Proximity labelling around MCM2-TurboID in S-phase mouse NIH3T3 fibroblasts versus cells without a bait

MCM2 is a subunit of the MCM2-7 replicative helicase. Its N-terminal histone-binding domain captures parental histone H3-H4 at the replication fork and helps pass it to the newly synthesized DNA strands. Mouse NIH3T3 fibroblasts overexpressing MCM2 fused to the promiscuous biotin ligase TurboID were grown in biotin-depleted serum, synchronized by double thymidine block, and released into S phase before a one-hour biotin pulse. Biotinylated proteins were then captured on streptavidin, with parental NIH3T3 cells lacking any bait processed the same way as the control.

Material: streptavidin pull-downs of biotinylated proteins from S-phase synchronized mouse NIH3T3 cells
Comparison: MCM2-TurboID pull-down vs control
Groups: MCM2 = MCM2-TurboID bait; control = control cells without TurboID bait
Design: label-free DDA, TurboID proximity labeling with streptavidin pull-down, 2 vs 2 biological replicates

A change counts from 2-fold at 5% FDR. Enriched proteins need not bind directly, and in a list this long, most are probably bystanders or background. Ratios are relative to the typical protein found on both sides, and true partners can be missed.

Of 833 proteins compared, 261 were enriched.

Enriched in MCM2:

| Gene | Name | Fold | q |
| --- | --- | --- | --- |
| Mcm2 | DNA replication licensing factor MCM2 | 27000-fold | 2e-05 |
| Hells | Lymphocyte-specific helicase | 1500-fold | 2e-05 |
| Tpx2 | Targeting protein for Xklp2 | 1500-fold | 1e-05 |
| Mcm4 | DNA replication licensing factor MCM4 | 960-fold | 5e-05 |
| Xab2 | Pre-mRNA-splicing factor SYF1 | 880-fold | 0.002 |
| Mki67 | Proliferation marker protein Ki-67 | 670-fold | 2e-05 |
| Cdca2 | Cell division cycle-associated protein 2 | 600-fold | 2e-05 |
| Sf3b1 | Splicing factor 3B subunit 1 | 490-fold | 0.0006 |
| Chd1 | Chromodomain-helicase-DNA-binding protein 1 | 430-fold | 1e-05 |
| Rif1 | Telomere-associated protein RIF1 | 380-fold | 0.0001 |
| Esco2 | N-acetyltransferase ESCO2 | 360-fold | 2e-05 |
| Hp1bp3 | Heterochromatin protein 1-binding protein 3 | 350-fold | 5e-05 |
| Mcm6 | DNA replication licensing factor MCM6 | 330-fold | 5e-05 |
| Ipo7 | Importin-7 | 310-fold | 0.0007 |
| Cmtr1 | Cap-specific mRNA (nucleoside-2'-O-)-methyltransferase 1 | 280-fold | 9e-05 |
| Ilf3 | Interleukin enhancer-binding factor 3 | 210-fold | 2e-05 |
| Set | Protein SET | 160-fold | 2e-05 |
| Smarca5 | SWI/SNF-related matrix-associated actin-dependent regulator of chromatin subfamily A member 5 | 160-fold | 0.003 |
| Anln | Anillin | 150-fold | 0.0006 |
| Srfbp1 | Serum response factor-binding protein 1 | 140-fold | 5e-05 |
| Cfdp1 | Craniofacial development protein 1 | 130-fold | 2e-05 |
| Numa1 | Nuclear mitotic apparatus protein 1 | 120-fold | 3e-05 |
| Mcm5 | DNA replication licensing factor MCM5 | 110-fold | 5e-05 |
| Thrap3 | Thyroid hormone receptor-associated protein 3 | 110-fold | 0.0001 |
| Dnttip2 | Deoxynucleotidyltransferase terminal-interacting protein 2 | 89-fold | 5e-05 |
| Sf3b3 | Splicing factor 3B subunit 3 | 83-fold | 0.0002 |
| Ddx46 | Probable ATP-dependent RNA helicase DDX46 | 68-fold | 5e-05 |
| Nop2 | 28S rRNA (cytosine-C(5))-methyltransferase | 66-fold | 0.0002 |
| Brd4 | Bromodomain-containing protein 4 | 65-fold | 0.0001 |
| Snrpd2 | Small nuclear ribonucleoprotein Sm D2 | 56-fold | 0.002 |
| Acin1 | Apoptotic chromatin condensation inducer in the nucleus | 55-fold | 5e-05 |
| Tmpo | Lamina-associated polypeptide 2, isoforms alpha/zeta | 51-fold | 0.01 |
| Sart1 | U4/U6.U5 tri-snRNP-associated protein 1 | 50-fold | 0.0001 |
| Pcnp | PEST proteolytic signal-containing nuclear protein | 44-fold | 0.0005 |
| Zc3h18 | Zinc finger CCCH domain-containing protein 18 | 43-fold | 0.0001 |
| Zc3h11a | Zinc finger CCCH domain-containing protein 11A | 40-fold | 0.0006 |
| Chd4 | Chromodomain-helicase-DNA-binding protein 4 | 38-fold | 0.002 |
| Snrnp200 | U5 small nuclear ribonucleoprotein 200 kDa helicase | 37-fold | 0.0002 |
| Baz1b | Tyrosine-protein kinase BAZ1B | 34-fold | 5e-05 |
| Msh6 | DNA mismatch repair protein Msh6 | 33-fold | 0.002 |
| Cebpz | CCAAT/enhancer-binding protein zeta | 29-fold | 0.003 |
| Jpt2 | Jupiter microtubule associated homolog 2 | 29-fold | 0.001 |
| Dhx15 | ATP-dependent RNA helicase DHX15 | 29-fold | 0.0006 |
| Safb2 | Scaffold attachment factor B2 | 26-fold | 0.003 |
| Phip | PH-interacting protein | 25-fold | 0.004 |
| Rfc1 | Replication factor C subunit 1 | 25-fold | 0.0002 |
| Bud13 | BUD13 homolog | 25-fold | 6e-05 |
| Atrx | Transcriptional regulator ATRX | 23-fold | 0.0002 |
| Ppp1r2 | Protein phosphatase inhibitor 2 | 21-fold | 0.001 |
| Ubr5 | E3 ubiquitin-protein ligase UBR5 | 20-fold | 0.0003 |
| Rbm25 | RNA-binding protein 25 | 18-fold | 0.0004 |
| Parp1 | Poly [ADP-ribose] polymerase 1 | 18-fold | 0.0003 |
| Ppm1g | Protein phosphatase 1G | 18-fold | 0.02 |
| Spdl1 | Protein Spindly | 17-fold | 0.04 |
| Psip1 | PC4 and SFRS1-interacting protein | 17-fold | 0.0002 |
| Dkc1 | H/ACA ribonucleoprotein complex subunit DKC1 | 17-fold | 0.001 |
| Nsrp1 | Nuclear speckle splicing regulatory protein 1 | 17-fold | 0.0004 |
| Wdhd1 | WD repeat and HMG-box DNA-binding protein 1 | 16-fold | 0.0008 |
| Mcm3 | DNA replication licensing factor MCM3 | 15-fold | 0.003 |
| Smchd1 | Structural maintenance of chromosomes flexible hinge domain-containing protein 1 | 15-fold | 0.0003 |
| Nipbl | Nipped-B-like protein | 15-fold | 0.001 |
| Tagln | Transgelin | 13-fold | 0.004 |
| Bop1 | Ribosome biogenesis protein BOP1 | 13-fold | 0.006 |
| Ncl | Nucleolin | 12-fold | 0.0001 |
| Cdc40 | Pre-mRNA-processing factor 17 | 12-fold | 0.01 |
| Junb | Transcription factor JunB | 12-fold | 0.01 |
| Agfg1 | Arf-GAP domain and FG repeat-containing protein 1 | 11-fold | 0.0006 |
| Rsl1d1 | Ribosomal L1 domain-containing protein 1 | 11-fold | 0.002 |
| Prc1 | Protein regulator of cytokinesis 1 | 11-fold | 0.002 |
| Rbbp6 | E3 ubiquitin-protein ligase RBBP6 | 10-fold | 0.005 |
| Sf1 | Splicing factor 1 | 10-fold | 0.004 |
| Dnmt1 | DNA (cytosine-5)-methyltransferase 1 | 9.3-fold | 0.005 |
| Sf3a1 | Splicing factor 3A subunit 1 | 9.3-fold | 0.002 |
| Zc3h14 | Zinc finger CCCH domain-containing protein 14 | 8.9-fold | 0.002 |
| Top2b | DNA topoisomerase 2-beta | 8.8-fold | 0.001 |
| Cul4b | Cullin-4B | 8.8-fold | 0.002 |
| Ssrp1 | FACT complex subunit SSRP1 | 8.6-fold | 0.01 |
| Nup50 | Nuclear pore complex protein Nup50 | 8.5-fold | 0.0006 |
| Larp7 | La-related protein 7 | 8.3-fold | 0.002 |
| Mpp1 | 55 kDa erythrocyte membrane protein | 7.8-fold | 0.003 |
| Hnrnpa1 | Heterogeneous nuclear ribonucleoprotein A1 | 7.7-fold | 0.0001 |
| Tcof1 | Treacle protein | 7.3-fold | 0.0008 |
| Hdgfl2 | Hepatoma-derived growth factor-related protein 2 | 6.6-fold | 0.002 |
| Kif20b | Kinesin-like protein KIF20B | 6.3-fold | 0.003 |
| Prp4k | Serine/threonine-protein kinase PRP4 homolog | 6.1-fold | 0.02 |
| Tagln2 | Transgelin-2 | 6-fold | 0.0002 |
| Cwc22 | Pre-mRNA-splicing factor CWC22 homolog | 5.9-fold | 0.002 |
| Ssb | Lupus La protein homolog | 5.7-fold | 0.0006 |
| Cdk13 | Cyclin-dependent kinase 13 | 5.6-fold | 0.002 |
| Safb | Scaffold attachment factor B1 | 5.4-fold | 0.002 |
| Npm1 | Nucleophosmin | 5.4-fold | 0.002 |
| Ccar1 | Cell division cycle and apoptosis regulator protein 1 | 5.4-fold | 0.003 |
| Rpa1 | Replication protein A 70 kDa DNA-binding subunit | 5.4-fold | 0.0009 |
| Tcea1 | Transcription elongation factor A protein 1 | 5.3-fold | 0.007 |
| Supt5h | Transcription elongation factor SPT5 | 5-fold | 0.002 |
| Mta2 | Metastasis-associated protein MTA2 | 4.7-fold | 0.02 |
| Bclaf1 | Bcl-2-associated transcription factor 1 | 4.5-fold | 0.003 |
| Gtpbp4 | GTP-binding protein 4 | 4.3-fold | 0.01 |
| Nop56 | Nucleolar protein 56 | 4.3-fold | 0.02 |
| Papss1 | Bifunctional 3'-phosphoadenosine 5'-phosphosulfate synthase 1 | 4.1-fold | 0.005 |
| Pdap1 | 28 kDa heat- and acid-stable phosphoprotein | 4.1-fold | 0.005 |
| Nasp | Nuclear autoantigenic sperm protein | 4-fold | 0.001 |
| Hnrnpm | Heterogeneous nuclear ribonucleoprotein M | 4-fold | 0.0006 |
| Hmgb1 | High mobility group protein B1 | 3.9-fold | 0.002 |
| Hexim1 | Protein HEXIM1 | 3.8-fold | 0.01 |
| Jpt1 | Jupiter microtubule associated homolog 1 | 3.7-fold | 0.02 |
| Hadha | Trifunctional enzyme subunit alpha, mitochondrial | 3.6-fold | 0.006 |
| Pla2g4a | Cytosolic phospholipase A2 | 3.6-fold | 0.01 |
| Ddx5 | Probable ATP-dependent RNA helicase DDX5 | 3.5-fold | 0.001 |
| Ddx21 | Nucleolar RNA helicase 2 | 3.5-fold | 0.003 |
| Msrb3 | Methionine-R-sulfoxide reductase B3, mitochondrial | 3.4-fold | 0.007 |
| Mybbp1a | Myb-binding protein 1A | 3.2-fold | 0.002 |
| Nfat5 | Nuclear factor of activated T-cells 5 | 3.2-fold | 0.03 |
| Nono | Non-POU domain-containing octamer-binding protein | 3.2-fold | 0.001 |
| Ppp1cc | Serine/threonine-protein phosphatase PP1-gamma catalytic subunit | 3.1-fold | 0.01 |
| Txn | Thioredoxin | 3.1-fold | 0.002 |
| Api5 | Apoptosis inhibitor 5 | 3.1-fold | 0.01 |
| Htatsf1 | 17S U2 SnRNP complex component HTATSF1 | 3-fold | 0.005 |
| Rtf2 | Replication termination factor 2 | 3-fold | 0.01 |
| Xrn2 | 5'-3' exoribonuclease 2 | 3-fold | 0.01 |
| Hnrnpk | Heterogeneous nuclear ribonucleoprotein K | 2.9-fold | 0.003 |
| Hnrnpu | Heterogeneous nuclear ribonucleoprotein U | 2.7-fold | 0.001 |
| Hnrnpf | Heterogeneous nuclear ribonucleoprotein F | 2.7-fold | 0.002 |
| Sfr1 | Swi5-dependent recombination DNA repair protein 1 homolog | 2.6-fold | 0.02 |
| Cast | Calpastatin | 2.6-fold | 0.01 |
| Khdrbs1 | KH domain-containing, RNA-binding, signal transduction-associated protein 1 | 2.5-fold | 0.01 |
| Npm3 | Nucleoplasmin-3 | 2.5-fold | 0.006 |
| Nucks1 | Nuclear ubiquitous casein and cyclin-dependent kinase substrate 1 | 2.5-fold | 0.02 |
| Rpl6 | Large ribosomal subunit protein eL6 | 2.5-fold | 0.004 |
| Gspt1 | Eukaryotic peptide chain release factor GTP-binding subunit ERF3A | 2.4-fold | 0.01 |
| Nap1l1 | Nucleosome assembly protein 1-like 1 | 2.4-fold | 0.009 |
| Plaa | Phospholipase A-2-activating protein | 2.3-fold | 0.009 |
| Hnrnpa0 | Heterogeneous nuclear ribonucleoprotein A0 | 2.3-fold | 0.003 |
| Eif3d | Eukaryotic translation initiation factor 3 subunit D | 2.2-fold | 0.03 |
| Casp3 | Caspase-3 | 2.2-fold | 0.05 |
| Hnrnpul2 | Heterogeneous nuclear ribonucleoprotein U-like protein 2 | 2.2-fold | 0.03 |
| Prpf40a | Pre-mRNA-processing factor 40 homolog A | 2.2-fold | 0.03 |
| Hdgf | Hepatoma-derived growth factor | 2.2-fold | 0.01 |
| Rps24 | Small ribosomal subunit protein eS24 | 2.1-fold | 0.03 |
| Son | Protein SON | 2.1-fold | 0.05 |
| Cct8 | T-complex protein 1 subunit theta | 2.1-fold | 0.007 |
| Snrpd3 | Small nuclear ribonucleoprotein Sm D3 | 2.1-fold | 0.04 |
| Srrm2 | Serine/arginine repetitive matrix protein 2 | 2.1-fold | 0.03 |
| Ppil4 | Peptidyl-prolyl cis-trans isomerase-like 4 | 2-fold | 0.05 |
| Fus | RNA-binding protein FUS | 2-fold | 0.01 |

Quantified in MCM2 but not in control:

| Symbol | Description | Replicates detected |
| --- | --- | --- |
| Orc3 | Origin recognition complex subunit 3 | 2/2 |
| Prpf3 | U4/U6 small nuclear ribonucleoprotein Prp3 | 2/2 |
| Clspn | Claspin | 2/2 |
| Paxip1 | PAX-interacting protein 1 | 2/2 |
| Gpatch4 | G patch domain-containing protein 4 | 2/2 |
| Snw1 | SNW domain-containing protein 1 | 2/2 |
| Adnp | Activity-dependent neuroprotector homeobox protein | 2/2 |
| Sart3 | Spliceosome associated factor 3, U4/U6 recycling protein | 2/2 |
| Nfix | Nuclear factor 1 X-type | 2/2 |
| Exosc10 | Exosome complex component 10 | 2/2 |
| Kif4 | Chromosome-associated kinesin KIF4 | 2/2 |
| Topbp1 | DNA topoisomerase 2-binding protein 1 | 2/2 |
| Zfp91 | E3 ubiquitin-protein ligase ZFP91 | 2/2 |
| Gtf2f2 | General transcription factor IIF subunit 2 | 2/2 |
| Med12 | Mediator of RNA polymerase II transcription subunit 12 | 2/2 |
| Smap | Small acidic protein | 2/2 |
| Mecom | Histone-lysine N-methyltransferase MECOM | 2/2 |
| Fosl2 | Fos-related antigen 2 | 2/2 |
| Knl1 | Outer kinetochore KNL1 complex subunit KNL1 | 2/2 |
| Ranbp3 | Ran-binding protein 3 | 2/2 |
| Ik | Protein Red | 2/2 |
| Prrx1 | Paired mesoderm homeobox protein 1 | 2/2 |
| Stambpl1 | AMSH-like protease | 2/2 |
| Zgrf1 | 5'-3' DNA helicase ZGRF1 | 2/2 |
| Spag7 | Sperm-associated antigen 7 | 2/2 |
| Sugp2 | SURP and G-patch domain-containing protein 2 | 2/2 |
| Cdc73 | Parafibromin | 2/2 |
| Mga | MAX gene-associated protein | 2/2 |
| Ccnt1 | Cyclin-T1 | 2/2 |
| Papolg | Poly(A) polymerase gamma | 2/2 |
| Paf1 | RNA polymerase II-associated factor 1 homolog | 2/2 |
| Ubtf | Nucleolar transcription factor 1 | 2/2 |
| Tirap | Toll/interleukin-1 receptor domain-containing adapter protein | 2/2 |
| Tdp2 | Tyrosyl-DNA phosphodiesterase 2 | 2/2 |
| Pus7 | Pseudouridylate synthase 7 homolog | 2/2 |
| IntS13 | Integrator complex subunit 13 | 2/2 |
| Rtf1 | RNA polymerase-associated protein RTF1 homolog | 2/2 |
| Cdk11b | Cyclin-dependent kinase 11B | 2/2 |
| Ahctf1 | Protein ELYS | 2/2 |
| Sox9/Sox8 | Transcription factor SOX-9 | 2/2 |
| Jund | Transcription factor JunD | 2/2 |
| Lypla2 | Acyl-protein thioesterase 2 | 2/2 |
| Pogz | Pogo transposable element with ZNF domain | 2/2 |
| Znf638 | Zinc finger protein 638 | 2/2 |
| Znf281 | Zinc finger protein 281 | 2/2 |
| Knop1 | Lysine-rich nucleolar protein 1 | 2/2 |
| Kdm3b | Lysine-specific demethylase 3B | 2/2 |
| Wiz | Protein Wiz | 2/2 |
| Prpf4 | U4/U6 small nuclear ribonucleoprotein Prp4 | 2/2 |
| Pes1 | Pescadillo homolog | 2/2 |
| Nup98 | Nuclear pore complex protein Nup98-Nup96 | 2/2 |
| Pds5b | Sister chromatid cohesion protein PDS5 homolog B | 2/2 |
| Chd8 | Chromodomain-helicase-DNA-binding protein 8 | 2/2 |
| Psme3ip1 | PSME3-interacting protein | 2/2 |
| Zc3h4 | Zinc finger CCCH domain-containing protein 4 | 2/2 |
| Rnf169 | E3 ubiquitin-protein ligase RNF169 | 2/2 |
| Gpatch8 | G patch domain-containing protein 8 | 2/2 |
| Mphosph8 | M-phase phosphoprotein 8 | 2/2 |
| Jun | Transcription factor Jun | 2/2 |
| Znf280c | Zinc finger protein 280C | 2/2 |
| Taf9/Taf9b | Transcription initiation factor TFIID subunit 9 | 2/2 |
| Ccdc102a | Coiled-coil domain-containing protein 102A | 2/2 |
| Cdca5 | Sororin | 2/2 |
| Zmat2 | Zinc finger matrin-type protein 2 | 2/2 |
| Cebpb | CCAAT/enhancer-binding protein beta | 2/2 |
| Mfap1b/Mfap1a | Microfibrillar-associated protein 1B | 2/2 |
| Pias4 | E3 SUMO-protein ligase PIAS4 | 2/2 |
| Strbp | Spermatid perinuclear RNA-binding protein | 2/2 |
| Pinx1 | PIN2/TERF1-interacting telomerase inhibitor 1 | 2/2 |
| Lig3 | DNA ligase 3 | 2/2 |
| Map6 | Microtubule-associated protein 6 | 2/2 |
| Slu7 | Pre-mRNA-splicing factor SLU7 | 2/2 |
| Gatad2a | Transcriptional repressor p66 alpha | 2/2 |
| Glyr1 | Cytokine-like nuclear factor N-PAC | 2/2 |
| Med15 | Mediator of RNA polymerase II transcription subunit 15 | 2/2 |
| Cdkn2aip | CDKN2A-interacting protein | 2/2 |
| Phax | Phosphorylated adapter RNA export protein | 2/2 |
| Aff4 | AF4/FMR2 family member 4 | 2/2 |
| Kdm3a | Lysine-specific demethylase 3A | 2/2 |
| Hjurp | Holliday junction recognition protein | 2/2 |
| Ncbp3 | Nuclear cap-binding protein subunit 3 | 2/2 |
| Arhgap11a | Rho GTPase-activating protein 11A | 2/2 |
| Arid4b | AT-rich interactive domain-containing protein 4B | 2/2 |
| Gtf2f1 | General transcription factor IIF subunit 1 | 2/2 |
| Mre11 | Double-strand break repair protein MRE11 | 2/2 |
| Ccdc174 | Coiled-coil domain-containing protein 174 | 2/2 |
| Gtf2a1 | Transcription initiation factor IIA subunit 1 | 2/2 |
| Mdc1 | Mediator of DNA damage checkpoint protein 1 | 2/2 |
| Eloa | Elongin-A | 2/2 |
| Orc2 | Origin recognition complex subunit 2 | 2/2 |
| Fnbp4 | Formin-binding protein 4 | 2/2 |
| Sde2 | Splicing regulator SDE2 | 2/2 |
| Gpkow | G-patch domain and KOW motifs-containing protein | 2/2 |
| Nab1 | NGFI-A-binding protein 1 | 2/2 |
| Nvl | Nuclear valosin-containing protein-like | 2/2 |
| Cwf19l2 | CWF19-like protein 2 | 2/2 |
| Nsd3 | Histone-lysine N-methyltransferase NSD3 | 2/2 |
| Surf6 | Surfeit locus protein 6 | 2/2 |
| Ankrd11 | Ankyrin repeat domain-containing protein 11 | 2/2 |
| Rnf2 | E3 ubiquitin-protein ligase RING2 | 2/2 |
| Pold3 | DNA polymerase delta subunit 3 | 2/2 |
| Comt | Catechol O-methyltransferase | 2/2 |
| Mastl | Serine/threonine-protein kinase greatwall | 2/2 |
| Prpf18 | Pre-mRNA-splicing factor 18 | 2/2 |
| Nelfe | Negative elongation factor E | 2/2 |
| Tasor2 | Protein TASOR 2 | 2/2 |
| Znhit6 | Box C/D snoRNA protein 1 | 2/2 |
| Tfip11 | Tuftelin-interacting protein 11 | 2/2 |
| Spty2d1 | Protein SPT2 homolog | 2/2 |
| Wbp11 | WW domain-binding protein 11 | 2/2 |
| Chtf18 | Chromosome transmission fidelity protein 18 homolog | 2/2 |
| Xrcc1 | DNA repair protein XRCC1 | 2/2 |
| Cpsf6 | Cleavage and polyadenylation specificity factor subunit 6 | 2/2 |
| Rprd2 | Regulation of nuclear pre-mRNA domain-containing protein 2 | 2/2 |
| Rbm22 | Pre-mRNA-splicing factor RBM22 | 2/2 |
| Nat10 | RNA cytidine acetyltransferase | 2/2 |

MCM2 itself leads the list, as expected from self-biotinylation by the fused ligase, followed by the helicase partners MCM4, MCM6 and MCM5, while replication factors such as ORC3, claspin and TOPBP1 were detected only with the bait. Histone-handling and chromatin proteins including SET, BRD4 and the FACT subunit SSRP1 are also enriched. Because the control carries no TurboID, abundant nuclear and RNA-processing proteins that any nuclear-localized ligase would label also score here, so enrichment indicates nuclear proximity rather than a specific interaction.